Equus caballus TXNDC5, protein disulfide-isomerase

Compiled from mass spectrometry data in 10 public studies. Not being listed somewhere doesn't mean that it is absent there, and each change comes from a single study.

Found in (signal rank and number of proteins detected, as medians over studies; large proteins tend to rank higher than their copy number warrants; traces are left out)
- myofibroblasts; no. 210 of 3200 (1 study)
- dental pulp; no. 200 of 880 (1 study)
- endometrium; no. 470 of 2000 (1 study)
- left ventricle; no. 850 of 3600 (2 studies, 770 to 930)
- left atrium; no. 820 of 3100 (3 studies, 630 to 1100)
- common digital extensor tendon; no. 920 of 3800 (1 study)
- superficial digital flexor tendon; no. 1000 of 4600 (1 study)
- right atrium; no. 980 of 3900 (2 studies, 830 to 1100)
- right ventricle; no. 1100 of 4600 (1 study)
- yolk sac fluid; no. 450 of 660 (1 study)
- deep digital flexor tendon; no. 1200 of 3900 (1 study)
- articular cartilage; no. 1300 of 3000 (1 study)

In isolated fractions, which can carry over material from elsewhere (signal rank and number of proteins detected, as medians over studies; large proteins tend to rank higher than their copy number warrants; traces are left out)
- superficial digital flexor tendon, fascicles; no. 66 of 230 (1 study)
- co-culture, culture medium; no. 170 of 600 (1 study)